**PC 15:1_20:3**

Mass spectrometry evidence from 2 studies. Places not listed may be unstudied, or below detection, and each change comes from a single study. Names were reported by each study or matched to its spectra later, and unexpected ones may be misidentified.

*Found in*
dedifferentiated liposarcoma cells (Homo sapiens); 1 study
testis (Mus musculus); 1 study

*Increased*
Fads2 knockout vs wild type, in testis of 8-10 week old male C57BL/6J mice: 3.4x (n=3)